## A0A0K8RNH6 (60S ribosomal protein L29) in Ixodes ricinus

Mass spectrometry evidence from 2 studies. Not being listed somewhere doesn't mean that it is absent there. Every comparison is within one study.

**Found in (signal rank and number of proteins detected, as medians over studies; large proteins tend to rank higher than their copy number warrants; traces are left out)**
  midgut	#310 of 820 (1 study)

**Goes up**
  4 days after detachment vs unfed — midgut of adult female Ixodes ricinus ticks — 17x (n=3)
  6 days after detachment vs unfed — midgut of adult female Ixodes ricinus ticks — 21x (n=3)